Proteins co-immunoprecipitated with the spermatoproteasome subunit α4s from bovine testis (rows 1–161 of 322)

The spermatoproteasome is a testis-specific form of the 20S proteasome in which the α4 subunit is replaced by α4s (PSMA8), a variant expressed in meiotic germ cells. Native bovine testis extracts were immunoprecipitated with an antibody against α4s, and the bound proteins were compared with those captured by OX8, a control antibody against rat CD8α that should recognise nothing specific in cow tissue. Proteins enriched over the control are candidate components or partners of α4s-containing proteasomes.

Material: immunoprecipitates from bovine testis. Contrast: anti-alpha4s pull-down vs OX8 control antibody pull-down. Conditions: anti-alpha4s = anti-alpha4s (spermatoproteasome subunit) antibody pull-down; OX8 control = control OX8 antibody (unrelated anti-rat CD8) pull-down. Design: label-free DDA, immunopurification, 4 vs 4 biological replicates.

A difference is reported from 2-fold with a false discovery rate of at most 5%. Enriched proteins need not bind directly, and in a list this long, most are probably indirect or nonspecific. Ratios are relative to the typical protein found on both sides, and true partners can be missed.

Of 3153 proteins tested, 322 were enriched.

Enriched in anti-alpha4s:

| Symbol | Protein id | Name | Fold change | Consistent replicates | q |
| --- | --- | --- | --- | --- | --- |
| PSMA8 | E1BD83 | Proteasome subunit alpha type | 250-fold | 4/4 | 1e-07 |
| AGFG2 | A0A3Q1M883 | ArfGAP with FG repeats 2 | 140-fold | 4/4 | 1e-06 |
| PSMB5 | Q32KL2 | Proteasome subunit beta type-5 | 140-fold | 4/4 | 2e-06 |
| PSMA2 | Q3T0Y5 | Proteasome subunit alpha type-2 | 140-fold | 4/4 | 2e-06 |
| CORO1A | Q92176 | Coronin-1A | 130-fold | 4/4 | 9e-06 |
| PSMA1 | Q3T0X5 | Proteasome subunit alpha type-1 | 110-fold | 4/4 | 1e-06 |
| PSME4 | A0A452DIY4 | Proteasome activator complex subunit 4 | 110-fold | 4/4 | 4e-06 |
| PSMB1 | G5E589 | Proteasome subunit beta | 100-fold | 4/4 | 3e-06 |
| PSMB4 | Q3T108 | Proteasome subunit beta type-4 | 100-fold | 4/4 | 1e-06 |
| PSMA5 | Q5E987 | Proteasome subunit alpha type-5 | 95-fold | 4/4 | 1e-06 |
| PSMB6 | Q3MHN0 | Proteasome subunit beta type-6 | 88-fold | 4/4 | 1e-05 |
| PSMG4 | F1MDD0 | Proteasome assembly chaperone 4 | 88-fold | 4/4 | 9e-06 |
| PSMA4 | Q3ZCK9 | Proteasome subunit alpha type-4 | 86-fold | 4/4 | 4e-06 |
| PSMB2 | Q5E9K0 | Proteasome subunit beta type-2 | 85-fold | 4/4 | 1e-06 |
| PSMG3 | Q2NKS3 | Proteasome assembly chaperone 3 | 69-fold | 4/4 | 4e-05 |
| PSMA3 | Q58DU5 | Proteasome subunit alpha type-3 | 65-fold | 4/4 | 1e-06 |
| PRMT2 | Q3MHV5 | PRMT2 protein | 65-fold | 4/4 | 1e-05 |
| PSMB3 | B0JYN8 | Proteasome subunit beta | 60-fold | 4/4 | 1e-06 |
| PSMA6 | Q2YDE4 | Proteasome subunit alpha type-6 | 58-fold | 4/4 | 3e-06 |
| AS3MT | A0A3Q1N140 | Methyltranfer_dom domain-containing protein | 55-fold | 4/4 | 8e-05 |
| PSMB7 | F1MBI1 | Proteasome subunit beta | 52-fold | 4/4 | 1e-06 |
| TRAPPC11 | A6QLC7 | Trafficking protein particle complex subunit 11 | 51-fold | 4/4 | 1e-06 |
| PSMF1 | Q3SX30 | Proteasome inhibitor PI31 subunit | 49-fold | 4/4 | 9e-05 |
| SMARCA1 | F1N166 | SWI/SNF related, matrix associated, actin dependent regulator of chromatin, subfamily a, member 1 | 45-fold | 4/4 | 6e-06 |
| CXHXorf38 | G3X6Y2 | Chromosome X CXorf38 homolog | 44-fold | 4/4 | 6e-06 |
| POMP | Q3SZV5 | Proteasome maturation protein | 43-fold | 4/4 | 2e-05 |
| CAAP1 | Q2T9W9 | Caspase activity and apoptosis inhibitor 1 | 40-fold | 4/4 | 0.0001 |
| SPATA13 | A0A3Q1MQ50 | Uncharacterized protein | 40-fold | 4/4 | 0.0002 |
| TRAPPC12 | A0A3Q1MK52 | Trafficking protein particle complex 12 | 35-fold | 4/4 | 1e-06 |
| TRAPPC2L | A6H7F7 | Trafficking protein particle complex subunit 2-like protein | 35-fold | 4/4 | 4e-05 |
| RNF40 | E1BCI2 | E3 ubiquitin protein ligase | 33-fold | 4/4 | 3e-06 |
| FBXO7 | F1MDA7 | F-box only protein 7 | 33-fold | 4/4 | 0.01 |
| WAC | F1MGS0 | WW domain containing adaptor with coiled-coil | 32-fold | 4/4 | 0.0004 |
| RNF20 | A2VDP1 | E3 ubiquitin-protein ligase BRE1A | 32-fold | 4/4 | 3e-06 |
| TRAPPC8 | A0A3Q1N5L8 | Trafficking protein particle complex 8 | 31-fold | 4/4 | 2e-06 |
| TAX1BP1 | Q2KJE0 | Tax1-binding protein 1 homolog | 29-fold | 4/4 | 2e-06 |
| USP10 | A5PJS6 | Ubiquitin carboxyl-terminal hydrolase 10 | 29-fold | 4/4 | 5e-05 |
| NUP98 | E1BCV4 | Nucleoporin 98 | 27-fold | 4/4 | 5e-06 |
| TRAPPC13 | A7MB76 | Trafficking protein particle complex subunit 13 | 26-fold | 4/4 | 4e-06 |
| PXDN | A0A3Q1LMN6 | Peroxidasin | 26-fold | 4/4 | 2e-06 |
| SCYL3 | F1MVE1 | SCY1 like pseudokinase 3 | 25-fold | 4/4 | 0.02 |
| PSMD8 | F1MYH8 | 26S proteasome non-ATPase regulatory subunit 8 | 25-fold | 4/4 | 0.01 |
| CTDP1 | A0A3Q1MWS0 | RNA polymerase II subunit A C-terminal domain phosphatase | 24-fold | 4/4 | 0.0005 |
| MAT2B | Q29RI9 | Methionine adenosyltransferase 2 subunit beta | 24-fold | 4/4 | 0.004 |
| RSBN1 | E1BBV1 | Round spermatid basic protein 1 | 23-fold | 4/4 | 0.0007 |
| CPSF4 | O19137 | Cleavage and polyadenylation specificity factor subunit 4 | 23-fold | 4/4 | 8e-05 |
| AKAP11 | A0A3Q1LQ62 | A-kinase anchoring protein 11 | 22-fold | 4/4 | 0.0002 |
| GRIPAP1 | E1BPP9 | GRIP1 associated protein 1 | 22-fold | 4/4 | 3e-06 |
| A0A3Q1MMF1 | A0A3Q1MMF1 | Uncharacterized protein | 22-fold | 4/4 | 0.0008 |
| WDCP | E1BDF4 | WD repeat and coiled coil containing | 22-fold | 4/4 | 3e-06 |
| NUB1 | F6QQ96 | NEDD8 ultimate buster 1 | 21-fold | 4/4 | 0.0003 |
| CNTRL | E1BJH3 | Centriolin | 21-fold | 3/3 | 0.0008 |
| CFDP1 | A0A452DIN9 | Craniofacial development protein 1 | 21-fold | 4/4 | 5e-05 |
| PSMB10 | A0A3Q1LS46 | Proteasome subunit beta type-10 | 21-fold | 4/4 | 0.0003 |
| COMP | P35445 | Cartilage oligomeric matrix protein | 21-fold | 4/4 | 0.0002 |
| UFM1 | Q2KJG2 | Ubiquitin-fold modifier 1 | 20-fold | 4/4 | 0.003 |
| PSMA7 | Q3ZBG0 | Proteasome subunit alpha type-7 | 20-fold | 4/4 | 6e-05 |
| STMN2 | A0A3Q1MNK3 | Stathmin | 20-fold | 4/4 | 0.0003 |
| KIF23 | A0A3Q1MMD7 | Kinesin-like protein | 20-fold | 4/4 | 0.006 |
| RBM5 | Q1RMU5 | RNA-binding protein 5 | 19-fold | 4/4 | 0.005 |
| NFKB1 | A0A3Q1LGS4 | Nuclear factor kappa B subunit 1 | 19-fold | 4/4 | 6e-05 |
| UBQLN1 | F1N1A3 | Ubiquilin 1 | 19-fold | 4/4 | 0.0003 |
| TRAPPC1 | Q17QI1 | Trafficking protein particle complex subunit 1 | 19-fold | 4/4 | 1e-05 |
| TRAPPC6A | Q3T086 | Trafficking protein particle complex subunit 6A | 19-fold | 4/4 | 0.01 |
| TEX13A | G3N0X9 | RanBP2-type domain-containing protein | 18-fold | 3/3 | 0.001 |
| WDR33 | E1BCT7 | WD repeat domain 33 | 18-fold | 4/4 | 2e-05 |
| NOB1 | F1MDA9 | RNA-binding protein NOB1 | 18-fold | 4/4 | 0.0004 |
| BYSL | Q5E9N0 | Bystin | 18-fold | 4/4 | 0.0003 |
| CPSF2 | Q10568 | Cleavage and polyadenylation specificity factor subunit 2 | 18-fold | 4/4 | 9e-05 |
| UBE2A | A0A3Q1N1X1 | Ubiquitin conjugating enzyme E2 A | 17-fold | 4/4 | 0.002 |
| CSTF3 | A5PJR5 | CSTF3 protein | 17-fold | 4/4 | 0.0002 |
| PARP9 | Q08DN9 | Poly (ADP-ribose) polymerase family, member 9 | 17-fold | 4/4 | 0.001 |
| PNO1 | Q7YRD0 | RNA-binding protein PNO1 | 17-fold | 4/4 | 0.0004 |
| ESPL1 | F1MW01 | Extra spindle pole bodies like 1, separase | 16-fold | 4/4 | 0.007 |
| NUP35 | A5PJI3 | Nucleoporin NUP53 | 16-fold | 4/4 | 0.0005 |
| SYNM | E1BIS6 | Synemin | 16-fold | 4/4 | 0.0002 |
| P33MONOX | Q3T044 | Putative monooxygenase p33MONOX | 16-fold | 4/4 | 0.001 |
| GDI1 | P21856 | Rab GDP dissociation inhibitor alpha | 15-fold | 4/4 | 0.002 |
| NMI | A2VE83 | NMI protein | 15-fold | 4/4 | 0.005 |
| LOC283398 | A5D9G3 | Succinate-CoA ligase subunit beta | 15-fold | 4/4 | 0.01 |
| PRRC2C | A0A3Q1M475 | Proline rich coiled-coil 2C | 15-fold | 4/4 | 0.02 |
| ANKRD40 | A6QQP9 | ANKRD40 protein | 15-fold | 4/4 | 0.005 |
| RBM10 | A0A3Q1MJU5 | RNA binding motif protein 10 | 15-fold | 4/4 | 0.0001 |
| PSMG2 | Q2NL24 | Proteasome assembly chaperone 2 | 15-fold | 4/4 | 3e-05 |
| POLE | E1BIF0 | DNA polymerase epsilon catalytic subunit | 14-fold | 4/4 | 0.01 |
| POLE2 | A7YWS7 | DNA polymerase epsilon subunit 2 | 14-fold | 4/4 | 0.0007 |
| NUP62 | A0A3Q1M9H9 | Nsp1_C domain-containing protein | 14-fold | 4/4 | 0.0007 |
| SYCP3 | A0A3Q1MAP4 | Synaptonemal complex protein 3 | 14-fold | 4/4 | 0.0003 |
| PSME3 | A0A3Q1N077 | Proteasome activator subunit 3 | 14-fold | 4/4 | 0.0007 |
| ERC1 | A0A3Q1LTK7 | ELKS/RAB6-interacting/CAST family member 1 | 14-fold | 4/4 | 3e-05 |
| TRAPPC2 | Q3T0F2 | Trafficking protein particle complex subunit 2 | 13-fold | 4/4 | 9e-05 |
| CPSF1 | Q10569 | Cleavage and polyadenylation specificity factor subunit 1 | 13-fold | 4/4 | 0.0001 |
| PDRG1 | Q148L7 | p53 and DNA damage-regulated protein 1 | 13-fold | 4/4 | 0.001 |
| SEC24B | A0A3Q1M9A1 | SEC24 homolog B, COPII coat complex component | 13-fold | 4/4 | 2e-05 |
| PFDN6 | Q17Q89 | Prefoldin subunit 6 | 13-fold | 4/4 | 0.001 |
| CSTF2 | F1MVI1 | Cleavage stimulation factor subunit 2 | 13-fold | 4/4 | 0.002 |
| UBXN6 | F1MES6 | UBX domain-containing protein 6 | 13-fold | 4/4 | 0.001 |
| CPSF3 | P79101 | Cleavage and polyadenylation specificity factor subunit 3 | 13-fold | 4/4 | 8e-05 |
| SUPT16H | E1BNP8 | SPT16 homolog, facilitates chromatin remodeling subunit | 13-fold | 4/4 | 0.01 |
| NUP214 | F1MH31 | Nucleoporin 214 | 13-fold | 4/4 | 6e-05 |
| CCDC91 | F1MW55 | Coiled-coil domain containing 91 | 13-fold | 4/4 | 9e-05 |
| DDX19B | A0A3Q1NK64 | Uncharacterized protein | 12-fold | 4/4 | 0.02 |
| IFT20 | Q58CS6 | Intraflagellar transport protein 20 homolog | 12-fold | 4/4 | 0.006 |
| ARHGAP36 | A7MB27 | Rho GTPase-activating protein 36 | 12-fold | 4/4 | 0.005 |
| A0A3Q1MAE3 | A0A3Q1MAE3 | Uncharacterized protein | 12-fold | 4/4 | 0.009 |
| MACF1 | F1N6H4 | Microtubule actin crosslinking factor 1 | 12-fold | 4/4 | 0.001 |
| RPRD2 | E1BK49 | Regulation of nuclear pre-mRNA domain containing 2 | 12-fold | 4/4 | 0.0005 |
| AKAP17A | A0A3Q1MKH2 | A-kinase anchoring protein 17A | 12-fold | 4/4 | 0.0007 |
| EIF2AK4 | E1BAL6 | Eukaryotic translation initiation factor 2 alpha kinase 4 | 12-fold | 4/4 | 0.0002 |
| ARFGAP3 | A0A3Q1M1H7 | ADP-ribosylation factor GTPase-activating protein 3 | 11-fold | 4/4 | 0.04 |
| BHR6A | Q95L52 | RAD6-like protein HR6A | 11-fold | 4/4 | 0.004 |
| SPHKAP | A0A3Q1MN17 | SPHK1 interactor, AKAP domain containing | 11-fold | 4/4 | 0.001 |
| SLAIN2 | F1MF02 | SLAIN motif-containing protein 2 | 11-fold | 4/4 | 0.0003 |
| LTV1 | A0A3Q1MI06 | Protein LTV1 homolog | 11-fold | 4/4 | 0.005 |
| PSMG1 | Q0P5F2 | Proteasome assembly chaperone 1 | 11-fold | 4/4 | 5e-06 |
| PELO | A0A140T849 | Protein pelota homolog | 11-fold | 4/4 | 0.006 |
| BREH1 | Q5MYB8 | Carboxylic ester hydrolase | 11-fold | 4/4 | 0.004 |
| MFF | A0A3Q1LLE3 | Mitochondrial fission factor | 10-fold | 4/4 | 0.04 |
| EDRF1 | E1BCZ3 | Erythroid differentiation regulatory factor 1 | 10-fold | 4/4 | 0.007 |
| PSMB9 | Q3SZC2 | Proteasome subunit beta type-9 | 10-fold | 4/4 | 8e-05 |
| PTPN11 | F1N339 | Tyrosine-protein phosphatase non-receptor type | 9.9-fold | 4/4 | 0.01 |
| SIRT1 | F1MQB8 | Sirtuin 1 | 9.9-fold | 4/4 | 0.0002 |
| RAB3IP | A0A3Q1LXU5 | RAB3A interacting protein | 9.8-fold | 4/4 | 0.0008 |
| SSRP1 | A6QQT5 | FACT complex subunit SSRP1 | 9.6-fold | 4/4 | 0.03 |
| URI1 | F1MTD6 | Unconventional prefoldin RPB5 interactor | 9.6-fold | 4/4 | 0.002 |
| RSBN1L | F1MQD6 | Round spermatid basic protein 1 like | 9.6-fold | 4/4 | 0.0009 |
| TRAPPC3 | A0A3Q1MRB3 | Trafficking protein particle complex subunit | 9.5-fold | 4/4 | 5e-05 |
| CCDC40 | E1BAJ3 | Coiled-coil domain containing 40 | 9.4-fold | 4/4 | 0.002 |
| EZR | P31976 | Ezrin | 9.4-fold | 4/4 | 0.005 |
| KIF21A | F1MJ53 | Kinesin family member 21A | 9.2-fold | 4/4 | 0.02 |
| KIF11 | E1BF29 | Kinesin family member 11 | 9.1-fold | 4/4 | 0.03 |
| MAT2A | A7E3T7 | S-adenosylmethionine synthase | 9-fold | 4/4 | 0.009 |
| PRDX3 | P35705 | Thioredoxin-dependent peroxide reductase, mitochondrial | 9-fold | 4/4 | 0.0001 |
| FAM135A | A0A3Q1LNS9 | Family with sequence similarity 135 member A | 8.9-fold | 4/4 | 0.004 |
| RIPK2 | Q3SZJ2 | Receptor-interacting serine/threonine-protein kinase 2 | 8.9-fold | 4/4 | 0.05 |
| TRAPPC4 | Q2TBL9 | Trafficking protein particle complex subunit 4 | 8.9-fold | 4/4 | 4e-05 |
| TRAPPC5 | F1MSD6 | Trafficking protein particle complex subunit 5 | 8.9-fold | 4/4 | 3e-05 |
| RIOK2 | F1MBN7 | RIO kinase 2 | 8.8-fold | 4/4 | 0.002 |
| AK7 | E1B7Q2 | Adenylate kinase 7 | 8.8-fold | 4/4 | 0.009 |
| STAT2 | E1B8Z4 | Signal transducer and activator of transcription | 8.8-fold | 4/4 | 0.002 |
| FKBP1A | P18203 | Peptidyl-prolyl cis-trans isomerase FKBP1A | 8.8-fold | 4/4 | 0.02 |
| AKIRIN2 | A8YXY8 | Akirin-2 | 8.7-fold | 4/4 | 0.01 |
| USP14 | A0A3Q1M1Q2 | Ubiquitin carboxyl-terminal hydrolase | 8.7-fold | 4/4 | 0.04 |
| UBE2V2 | A0A3Q1LWR9 | Ubiquitin-conjugating enzyme E2 variant 2 | 8.6-fold | 4/4 | 0.02 |
| SEC23B | A0A452DIU9 | Protein transport protein SEC23 | 8.6-fold | 4/4 | 0.0002 |
| ARHGAP4 | A0A3Q1MFN1 | Rho GTPase activating protein 4 | 8.5-fold | 4/4 | 0.007 |
| CAT | A0A3Q1LKF1 | Catalase | 8.5-fold | 4/4 | 0.007 |

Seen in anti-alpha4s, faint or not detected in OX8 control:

| Symbol | Accession | Protein name | Replicates detected |
| --- | --- | --- | --- |
| EIF4G3 | A0A3Q1LYM8 | Eukaryotic translation initiation factor 4 gamma 3 | 4/4 |
| STX4 | A0A3Q1LT08 | Syntaxin-4 | 4/4 |
| ANAPC4 | A0A3Q1LNA6 | Anaphase-promoting complex subunit 4 | 4/4 |
| CDC26 | Q3SZT7 | Anaphase-promoting complex subunit CDC26 | 4/4 |
| ERC2 | A0A3Q1LK41 | ELKS/RAB6-interacting/CAST family member 2 | 4/4 |
| CWF19L1 | E1BG07 | CWF19 like cell cycle control factor 1 | 4/4 |
| UBE4B | A0A3Q1LPU1 | Ubiquitination factor E4B | 4/4 |
| LOC518027 | E1BF77 | Uncharacterized protein | 4/4 |
| NUBP1 | M5FMT4 | Cytosolic Fe-S cluster assembly factor NUBP1 | 4/4 |
| POLR3B | E1BPX6 | DNA-directed RNA polymerase subunit beta | 4/4 |
| GOLGA4 | A0A3Q1LVV6 | Golgin A4 | 4/4 |
| CHUK | A0A3Q1MBB2 | Inhibitor of nuclear factor kappa-B kinase subunit alpha | 4/4 |
| XPO6 | F1MI29 | Exportin 6 | 4/4 |
| WDR66 | A0A3Q1MDA0 | WD repeat domain 66 | 4/4 |

Besides the α4s bait itself, most of the strongly enriched proteins are the other α and β subunits of the 20S core particle, including the standard catalytic subunits PSMB5, PSMB6 and PSMB7, although AGFG2 and coronin-1A (CORO1A) also rank near the top. Several regulators also co-purify: the activator PA200 (PSME4), which is abundant in testis and linked to histone degradation during spermiogenesis; the proteasome inhibitor PI31 (PSMF1); and the assembly factors POMP, PSMG3 and PSMG4. Enrichment reflects co-purification with α4s-containing complexes, not abundance in the tissue.